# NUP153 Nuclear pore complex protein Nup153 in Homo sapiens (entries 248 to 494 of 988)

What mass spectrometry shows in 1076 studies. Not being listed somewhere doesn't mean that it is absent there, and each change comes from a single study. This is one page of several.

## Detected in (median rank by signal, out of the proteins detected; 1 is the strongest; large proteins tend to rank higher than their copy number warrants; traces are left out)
CCRF-CEM cells	no. 1100 of 3600 (1 study)
SIG-M5 cells	no. 1400 of 5800 (1 study)
SW1710 cells	no. 900 of 2500 (1 study)
NCI-H1975 cells	no. 1300 of 5500 (2 studies)
frontal lobe	no. 980 of 3000 (1 study)
Huh7 cells	no. 1500 of 7300 (10 studies, middle half 960 to 2000)
PC-3 cells	no. 1500 of 6600 (8 studies, middle half 1100 to 1900)
HEK293 cells	no. 1400 of 6000 (46 studies, middle half 1200 to 1800)
Calu-3 cells	no. 1600 of 7400 (2 studies, 870 to 2300)
A549-ACE2 cells	no. 1400 of 5700 (3 studies, 830 to 2400)
ME-1 cells	no. 1400 of 5800 (1 study)
HT-29 cells	no. 1600 of 7500 (5 studies, 320 to 2900)
RMG-1 cells	no. 920 of 2500 (1 study)
A549-ACE2 cells (Homo sapiens with Severe acute respiratory syndrome coronavirus 2)	no. 1400 of 5700 (3 studies, 770 to 2500)
NLF cells	no. 1100 of 3600 (1 study)
memory T cells	no. 1400 of 5500 (1 study)
ChiPS4 cells	no. 1100 of 3900 (1 study)
BT-20 cells	no. 1400 of 6000 (2 studies, 380 to 2500)
H460 cells	no. 1300 of 4800 (2 studies, 1100 to 1400)
low-grade serous ovarian carcinoma cell lines	no. 1400 of 5500 (1 study)
SW620 cells	no. 1500 of 6500 (5 studies, 990 to 2100)
HAP1 cells	no. 1600 of 7000 (12 studies, middle half 640 to 1900)
MOLT-16 cells	no. 1100 of 3400 (1 study)
SW480 cells	no. 1500 of 6700 (8 studies, middle half 1200 to 1800)
NCI-H2030 cells	no. 1400 of 5600 (2 studies, 910 to 1900)
HT-1080 cells	no. 1300 of 5000 (5 studies, 550 to 3200)
iPS cells	no. 1100 of 3400 (5 studies, 910 to 1500)
ALL-SIL cells	no. 1100 of 3300 (1 study)
Jurkat cells	no. 1400 of 5600 (19 studies, middle half 1100 to 1600)
MelJuSo cells	no. 1300 of 5000 (2 studies, 1000 to 1600)
tumor pericytes	no. 1400 of 5600 (1 study)
U937 cells	no. 1400 of 5800 (5 studies, 410 to 1900)
HK-2 cells	no. 1300 of 4600 (2 studies, 1100 to 1400)
Ewing sarcoma cells	no. 1600 of 7300 (1 study)
CD3+ T cells	no. 1100 of 3100 (1 study)
NB4 cells	no. 1300 of 4900 (2 studies, 780 to 1900)
pleura	no. 1400 of 5500 (1 study)
WM239A cells	no. 1600 of 7200 (1 study)
OVCAR-3 cells	no. 1800 of 8700 (2 studies, 1700 to 1800)
A431 cells	no. 1700 of 8000 (2 studies, 1200 to 2200)
LS1034 cells	no. 1700 of 7900 (1 study)
skin tumor	no. 1600 of 6500 (1 study)
T24 cells	no. 1500 of 5700 (3 studies, 640 to 1800)
MOLM-13 cells	no. 1500 of 5800 (3 studies, 960 to 2000)
A431/CCKBR cells	no. 1200 of 3500 (1 study)
PSN1 cells	no. 1800 of 8900 (1 study)
HCT116 cells	no. 1400 of 5400 (32 studies, middle half 1000 to 1700)
JeKo-1 cells	no. 1500 of 5500 (1 study)
VL-17A cells	no. 1500 of 6100 (1 study)
activated CD4+ T cells	no. 1200 of 3400 (1 study)
pancreatic neuroendocrine neoplasm	no. 1600 of 7000 (1 study)
Calu-3 cells (Homo sapiens with Severe acute respiratory syndrome coronavirus 2)	no. 1700 of 7400 (4 studies, 1100 to 2400)
ES-2 cells	no. 1400 of 4800 (1 study)
MKL-1 cells (Homo sapiens with Merkel cell polyomavirus)	no. 1200 of 3900 (1 study)
LN-229 cells	no. 1100 of 2900 (1 study)
HSB-2 cells	no. 1100 of 3300 (1 study)
triple-negative breast cancer cells	no. 950 of 2300 (1 study)
regulatory T cells	no. 1100 of 3100 (1 study)
AC16 cells	no. 1600 of 6500 (2 studies, 1300 to 1900)
SCC-25 cells	no. 1100 of 3300 (1 study)
peripheral blood leukemia cells	no. 1500 of 5600 (3 studies, 1400 to 1700)
MV4-11 cells	no. 1700 of 6700 (5 studies, 1200 to 1900)
peripheral blood leukocytes	no. 1300 of 4100 (1 study)
HL-60 cells	no. 1300 of 3800 (5 studies, 200 to 1700)
Caco-2 cells (Homo sapiens with Severe acute respiratory syndrome coronavirus 2)	no. 1400 of 5100 (4 studies, 1200 to 1900)
A673 cells	no. 1600 of 5900 (2 studies, 1200 to 1900)
OE33 cells	no. 1400 of 4600 (2 studies, 810 to 2000)
induced regulatory T cells	no. 1200 of 3500 (1 study)
thymus	no. 1100 of 3100 (1 study)
SiHa cells (Homo sapiens with Human papillomavirus type 16)	no. 1300 of 3900 (1 study)
SU-DIPGXIII cells	no. 1100 of 2600 (1 study)
glioma stem cells	no. 1700 of 7000 (3 studies, 1600 to 1900)
QBI-293 cells	no. 1700 of 7000 (1 study)
glioblastoma cells	no. 1700 of 6400 (5 studies, 500 to 3900)
A549 cells	no. 1600 of 6200 (26 studies, middle half 1100 to 2000)
brain organoids (Homo sapiens with Oropouche virus)	no. 1500 of 5200 (1 study)
RPTEC/TERT1 cells	no. 1200 of 3300 (2 studies, 970 to 1500)
LOUCY cells	no. 1300 of 3600 (1 study)
SUP-T1 cells	no. 1200 of 3100 (1 study)
metastatic tumor	no. 960 of 2100 (1 study)
PL45 cells	no. 1100 of 2500 (1 study)
HUVEC	no. 1700 of 6500 (5 studies, 1400 to 2900)
BPH1 cells	no. 840 of 1600 (1 study)
HBEC3-KT cells	no. 1400 of 4600 (1 study)
breast cell lines	no. 1000 of 2300 (1 study)
hTERT RPE-1 cells	no. 1800 of 7100 (3 studies, 590 to 2300)
NCI-H838 cells	no. 1200 of 3100 (1 study)
placental villi (Homo sapiens with Zika virus)	no. 1200 of 3200 (1 study)
peripheral blood AML blasts	no. 1600 of 5500 (1 study)
placental villi	no. 1200 of 3200 (1 study)
U2OS cells	no. 1700 of 6400 (15 studies, middle half 1200 to 2200)
monocytes	no. 1300 of 3900 (1 study)
conventional CD4+ T cells	no. 1200 of 3000 (1 study)
A375 cells	no. 1700 of 6000 (13 studies, middle half 1500 to 1900)
MCF-7 cells	no. 1600 of 5200 (26 studies, middle half 1000 to 1800)
Panc-1 cells	no. 1700 of 6200 (6 studies, 830 to 2000)
Huh7 xenograft tumor (Homo sapiens with Mus musculus)	no. 1400 of 4400 (1 study)
N/TERT keratinocytes	no. 1500 of 4700 (1 study)
BE(2)-C cells	no. 1600 of 5400 (2 studies, 1300 to 1900)
HPNE cells	no. 1500 of 4900 (1 study)
Caki-1 cells	no. 1300 of 3400 (1 study)
BT40 cells	no. 1500 of 4600 (1 study)
neural progenitor cells	no. 1800 of 6500 (4 studies, 1100 to 2200)
CHME3 cells	no. 1400 of 3800 (1 study)
B-ALL cells	no. 940 of 1800 (1 study)
NCI-H292 cells	no. 1700 of 6000 (1 study)
cancer-associated fibroblasts	no. 1800 of 6700 (2 studies, 1600 to 2000)
neural stem cells	no. 2000 of 8400 (2 studies, 2000 to 2100)
HPDE cells	no. 1100 of 2500 (1 study)
IGROV1 cells	no. 1600 of 5200 (1 study)
HD-MB03 cells	no. 1500 of 4300 (2 studies, 1400 to 1600)
SeAx cells	no. 1300 of 3500 (1 study)
143B cells	no. 1500 of 4500 (1 study)
dermal fibroblasts	no. 1700 of 5700 (8 studies, middle half 1300 to 2300)
trophoblast stem cells	no. 1600 of 5200 (2 studies, 1100 to 2100)
GAMG cells	no. 1900 of 7000 (2 studies, 1300 to 2500)
NCI-H660 cells	no. 2200 of 9500 (1 study)
colorectal cancer organoids	no. 1800 of 6200 (3 studies, 1600 to 3600)
colon organoids	no. 1700 of 5400 (2 studies, 1300 to 2000)
hESC-derived organoids	no. 1900 of 7200 (1 study)
Ishikawa cells	no. 1700 of 5400 (2 studies, 780 to 2500)
naive T cells	no. 1700 of 5400 (1 study)
HPAC cells	no. 1500 of 4300 (2 studies, 1300 to 1600)
Kasumi-1 cells	no. 1500 of 4500 (3 studies, 1500 to 2400)
CD4+ CAR-T cells	no. 1600 of 5100 (1 study)
HFF-1 cells (Homo sapiens with Human betaherpesvirus 5)	no. 1600 of 5100 (1 study)
dermal lymphatic endothelial cells	no. 1600 of 4600 (1 study)
cortical organoids	no. 1700 of 5400 (2 studies, 1400 to 2000)
HepG2 cells	no. 1800 of 5800 (21 studies, middle half 1300 to 2100)
H1792 cells	no. 1200 of 2900 (1 study)
melanoma	no. 2000 of 7400 (2 studies, 1700 to 2200)
PEO1 cells	no. 1800 of 6300 (1 study)
MCF10A cells	no. 1700 of 5600 (9 studies, middle half 1500 to 1900)
myotubes	no. 1600 of 4800 (1 study)
endothelial cells	no. 1500 of 4300 (1 study)
EA.hy926 cells	no. 2100 of 7900 (2 studies, 1700 to 2400)
PEER cells	no. 1300 of 3400 (1 study)
kidney organoids	no. 1500 of 4200 (1 study)
neurons	no. 1800 of 5800 (1 study)
brain microvascular endothelial cells	no. 1600 of 4900 (5 studies, 1400 to 2500)
KARPAS-45 cells	no. 1300 of 3400 (1 study)
WPMY-1 cells	no. 1300 of 3100 (1 study)
midbrain organoids	no. 1800 of 6300 (1 study)
JHOC-5 cells	no. 1900 of 6900 (2 studies, 1800 to 2000)
OKF6/TERT1 cells	no. 1500 of 4100 (1 study)
H1299 cells	no. 2000 of 7300 (3 studies, 1100 to 4900)
KURAMOCHI cells	no. 1700 of 5100 (1 study)
LNCaP cells	no. 1800 of 6000 (7 studies, 740 to 2500)
HFF-1 cells (Homo sapiens with Monkeypox virus)	no. 1300 of 3000 (1 study)
92-1 cells	no. 1300 of 2900 (1 study)
RT-112 cells	no. 1200 of 2600 (1 study)
DLD-1 cells	no. 1500 of 3800 (9 studies, middle half 1200 to 1700)
diffuse intrinsic pontine glioma cells	no. 1200 of 2600 (1 study)
aortic smooth muscle cells	no. 1800 of 5300 (1 study)
pluripotent stem cell-derived neurons	no. 1500 of 4100 (1 study)
enteroids	no. 1900 of 6300 (1 study)
CHLA-266 cells	no. 1300 of 2700 (1 study)
OMM2.5 cells	no. 1400 of 3400 (1 study)
MO3.13 cells	no. 1200 of 2400 (2 studies, 830 to 1600)
Caki-2 cells	no. 1400 of 3300 (1 study)
U251 cells	no. 1800 of 5400 (3 studies, 1500 to 2400)
double-positive cells	no. 1900 of 5800 (1 study)
AsPC-1 cells	no. 1500 of 4000 (3 studies, 1500 to 1900)
A549 cells (Homo sapiens with Severe acute respiratory syndrome coronavirus 2)	no. 1600 of 4100 (4 studies, 1100 to 2400)
CuFi-5 cells	no. 1500 of 3700 (1 study)
pancreatic tumor	no. 2200 of 8200 (2 studies, 2200 to 2300)
breast tumor	no. 1700 of 4600 (5 studies, 1000 to 3500)
A2780 cells	no. 1900 of 6100 (4 studies, 490 to 2200)
pluripotent stem cells	no. 1800 of 5600 (1 study)
ACHN cells	no. 1400 of 3400 (1 study)
iPSC-derived dopaminergic neurons	no. 2300 of 8800 (1 study)
T cells	no. 1600 of 4400 (5 studies, 1000 to 2100)
THP-1 cells (Homo sapiens with Semliki Forest virus)	no. 1700 of 4900 (1 study)
SW48 cells	no. 1400 of 3400 (1 study)
BxPC-3 cells	no. 1200 of 2400 (1 study)
HFF-1 cells	no. 1700 of 4700 (4 studies, 1200 to 2300)
kidney tubulointerstitium	no. 2100 of 6800 (1 study)
intrahepatic cholangiocarcinoma cell lines	no. 1300 of 2700 (1 study)
bronchial epithelial cells	no. 1700 of 4600 (2 studies, 1600 to 1800)
epidermal keratinocytes	no. 1500 of 3400 (2 studies, 1200 to 1800)
iPSC-derived cardiomyocyte differentiation culture	no. 1700 of 4400 (1 study)
LPS141 cells	no. 2100 of 6600 (1 study)
CD8+ T cells	no. 1300 of 2800 (2 studies, 1200 to 1500)
CD34+ bone marrow cells	no. 1600 of 4100 (1 study)
trophectoderm stem cells	no. 1400 of 3000 (1 study)
NCH82 cells	no. 1300 of 2600 (1 study)
iPSC-derived cardiac cells	no. 2100 of 6800 (1 study)
ERα-CALUX cells	no. 1800 of 4700 (1 study)
OCI-AML3 cells	no. 1800 of 5100 (2 studies, 1100 to 2500)
bronchial epithelial cells (Homo sapiens with Severe acute respiratory syndrome-related coronavirus)	no. 1900 of 5400 (1 study)
aortic endothelial cells	no. 2400 of 8600 (1 study)
H226 cells	no. 1400 of 3100 (1 study)
THP-1 macrophages	no. 1900 of 5500 (6 studies, 880 to 3800)
induced hepatocytes	no. 2000 of 5900 (1 study)
H1688 cells	no. 1200 of 2200 (1 study)
SW1463 cells	no. 2400 of 8600 (1 study)
CHP-212 cells	no. 1100 of 1900 (1 study)
iPSC-derived cardioids	no. 1800 of 4600 (1 study)
Huh1 cells	no. 2000 of 5900 (2 studies)
retinal pigment epithelium	no. 2200 of 7100 (1 study)
dental pulp stem cells	no. 1700 of 4400 (1 study)
esophagus	no. 2000 of 5800 (3 studies, 1300 to 2600)
HEL cells	no. 1900 of 5500 (1 study)
SK-MEL-239 cells	no. 1800 of 4700 (1 study)
iPSC-derived myoblasts	no. 2000 of 5700 (1 study)
UPMM3 cells	no. 1500 of 3200 (1 study)
OV81.2 cells	no. 2200 of 7200 (1 study)
HEK293A cells	no. 1700 of 4400 (1 study)
Caco-2 cells	no. 1900 of 5200 (5 studies, 1300 to 2700)
UPMD2 cells	no. 1500 of 3200 (1 study)
SK-N-SH cells (Homo sapiens with West Nile virus)	no. 1500 of 3200 (1 study)
SK-N-SH cells	no. 1500 of 3300 (1 study)
cartilage chondrocytes	no. 1500 of 3100 (1 study)
THP-1 cells	no. 1900 of 5100 (15 studies, middle half 1700 to 2600)
astrocytes	no. 1700 of 4000 (2 studies, 1200 to 2200)
LS174T cells	no. 1800 of 4700 (2 studies, 1500 to 2200)
brain endothelial cells	no. 2500 of 8500 (1 study)
bronchial epithelial cells (Homo sapiens with Severe acute respiratory syndrome coronavirus 2)	no. 2000 of 5400 (1 study)
HCA2 fibroblasts	no. 1200 of 2000 (1 study)
ACH-3P cells	no. 1400 of 2600 (1 study)
astrocytes (Homo sapiens with Human immunodeficiency virus 1 with Severe acute respiratory syndrome coronavirus 2)	no. 2000 of 5600 (1 study)
chronic lymphocytic leukemia cells	no. 1700 of 3800 (3 studies, 1600 to 1700)
SK-N-BE(2)-C cells	no. 1900 of 4700 (1 study)
EGI-1 cells	no. 2100 of 5800 (1 study)
SK-N-SH cells (Homo sapiens with Japanese encephalitis virus)	no. 1500 of 3200 (1 study)
coronary artery endothelial cells	no. 1900 of 4800 (2 studies, 1600 to 2200)
kidney cortex	no. 1700 of 3600 (2 studies, 620 to 2700)
HEK293 Flp-In cells	no. 2600 of 8400 (1 study)
astrocytes (Homo sapiens with Severe acute respiratory syndrome coronavirus 2)	no. 2100 of 5600 (1 study)
lung	no. 2100 of 5800 (5 studies, 1600 to 3500)
patient-derived glioblastoma cells	no. 1800 of 4100 (1 study)
skin	no. 2000 of 5000 (4 studies, 380 to 2900)
iPSC-derived cardiomyocytes	no. 2200 of 6200 (5 studies, 1300 to 3500)
HCT-15 cells	no. 2200 of 5900 (2 studies, 1800 to 2500)
ECRF24 cells	no. 1600 of 3300 (1 study)
AGS cells	no. 2000 of 5300 (3 studies, 1500 to 2100)
THP-1 cells (Homo sapiens with Mycobacterium marinum)	no. 1600 of 3100 (1 study)
OVSAHO cells	no. 2000 of 5000 (1 study)
NIH:OVCAR-3 cells	no. 2000 of 4900 (1 study)
stem cell-derived cardiomyocyte aggregates	no. 1800 of 4000 (1 study)
kidney endothelial cells	no. 2600 of 8500 (1 study)
pancreatic duct-like organoids	no. 2100 of 5200 (2 studies, 1500 to 2600)
skin-derived mast cells	no. 1800 of 4100 (1 study)
lung tumor	no. 2200 of 5700 (4 studies, 820 to 2600)
hepatic stellate cells	no. 2300 of 6400 (1 study)
synovial fibroblasts	no. 1800 of 4100 (2 studies, 1300 to 2300)
articular chondrocytes	no. 2500 of 7200 (1 study)